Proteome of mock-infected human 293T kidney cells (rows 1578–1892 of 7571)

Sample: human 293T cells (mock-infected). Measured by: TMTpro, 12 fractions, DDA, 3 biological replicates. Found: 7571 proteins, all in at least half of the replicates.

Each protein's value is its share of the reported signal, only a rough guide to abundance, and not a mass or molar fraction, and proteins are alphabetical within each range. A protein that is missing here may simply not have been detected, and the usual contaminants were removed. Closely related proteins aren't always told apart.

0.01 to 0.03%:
  AAAS
  AASDHPPT
  AASS
  ACOT9
  ADD3
  ADI1
  ADK
  AIP
  ALG1
  ALG5
  ANKFY1
  ANXA1
  APEH
  APOE
  ARF4
  ARFGAP1
  ARFIP1
  ARGLU1
  ARHGEF2
  ARL6IP5
  ARMT1
  ARPC5
  ASCC3
  ATP5F1D
  ATP6V0D1
  BAZ2A
  BCAS2
  BOLA2
  BPTF
  CARM1
  CARS1
  CASK
  CDC23
  CDK11B
  CDK4
  CGN
  CHAF1A
  CHCHD2
  CHD1
  CHID1
  CHMP2B
  CHMP4B
  CHP1
  CISD1
  CISD2
  CLCC1
  CLIC4
  CMPK1
  CNN2
  CNPY2
  CNPY3
  COA3
  COA7
  COIL
  COL2A1
  COPS7A
  COTL1
  COX15
  CPNE1
  CPSF3
  CRKL
  CRYZ
  CSNK1A1
  CSTF2
  CUL4A
  CWC15
  CYB5B
  CYRIB
  CZIB
  DCUN1D5
  DDX41
  DFFA
  DHRS4
  DHX38
  DHX8
  DNAJB1
  DNAJC11
  DNAJC19
  DNAJC2
  DSC2
  DYNC1I2
  EARS2
  ECI2
  EHD1
  EHD4
  EHHADH
  ELMOD2
  EPB41L3
  ERGIC1
  EXOSC7
  FAF1
  FAM120A
  FAM136A
  FAM3C
  FDPS
  FKBP8
  FLAD1
  FNDC3A
  GAA
  GABARAPL2
  GAK
  GALNT2
  GGH
  GMFB
  GOLGA2
  GOLGA4
  GPATCH4
  GTF2F2
  GTF3C2
  GTF3C5
  GTPBP1
  H3C15
  HDHD5
  HEATR3
  HEXA
  HNRNPLL
  HSPBP1
  ILK
  JPT1
  KIF23
  KIF2C
  KLC1
  KNOP1
  LAMC1
  LAMP2
  LAS1L
  LGALS3BP
  LIMA1
  LMO7
  LTN1
  LUZP1
  MAD1L1
  MAOB
  MCAT
  MICOS13
  MPI
  MPRIP
  MRPL13
  MRPL40
  MRPL9
  MRPS30
  MT-CO2
  MTAP
  MTHFR
  MTOR
  MYH14
  MYO1C
  NADK2
  NDUFA2
  NDUFA7
  NDUFAF4
  NDUFB4
  NDUFS8
  NEDD8
  NIPSNAP1
  NMD3
  NME2
  NOL9
  NOP16
  NOSIP
  NPLOC4
  NSD2
  NUP37
  NUP43
  NUP54
  NUP88
  OSBP
  PAFAH1B3
  PAK2
  PAPOLA
  PBDC1
  PBK
  PDCD6
  PDCL3
  PELP1
  PEX14
  PGLS
  PGP
  PIP4K2C
  PLOD3
  PM20D2
  PNO1
  POGZ
  POLR1E
  POLR2H
  POLR3B
  POLRMT
  PPIH
  PPME1
  PRIM1
  PRIM2
  PRMT3
  PSME2
  PSPH
  PTGES2
  PURA
  PWP1
  RAB35
  RAB3GAP1
  RBM27
  RBM42
  RFC2
  RHEB
  ROCK2
  RPRD1B
  RPRD2
  RPS28
  RTF1
  SAMHD1
  SCARB2
  SCPEP1
  SEC13
  SEC24A
  SEPTIN11
  SF3B6
  SGTA
  SH3GL1
  SKP1
  SLC1A5
  SLC25A20
  SLC27A4
  SMN1
  SMNDC1
  SMS
  SNRPB2
  SNRPD3
  SNX27
  SPCS3
  SRCAP
  STOM
  STUB1
  STXBP3
  TBC1D4
  TBCD
  TBCE
  TCEA1
  TFIP11
  THOC3
  TIAL1
  TIMM13
  TIMM23
  TIPRL
  TM9SF2
  TM9SF3
  TM9SF4
  TRMT6
  TST
  TUBA1C
  TUBB6
  TUBGCP2
  TXLNG
  TXNDC17
  TXNL1
  UAP1
  UBE2L3
  UBE4A
  UBFD1
  UBR5
  UBXN4
  UQCR10
  UROD
  USP39
  VAMP7
  VWA8
  WDR5
  XPNPEP1
  ZMYND8

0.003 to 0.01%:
  AKAP8L
  AKR1A1
  ARL8B
  ARMC6
  ATP6V0A1
  CADM1
  CHMP1A
  CLASP2
  CLGN
  COX6B1
  CTSA
  CTSB
  DCTN4
  DNAJC13
  DST
  ERGIC3
  EXOC7
  FNDC3B
  FTO
  GCDH
  GNPAT
  HGS
  HSPB1
  MRPS34
  NHP2
  OSBPL8
  PFKP
  PLOD2
  POLA2
  POLR2E
  PPIG
  PPP6R3
  PTRH2
  RB1
  RRP7A
  SKIC3
  SMARCA1
  SNX1
  SOAT1
  TIMM17B
  TMCO1
  TSPO
  USP24
  WAPL
  WDR11
  WDR18
  XAB2
  YTHDC1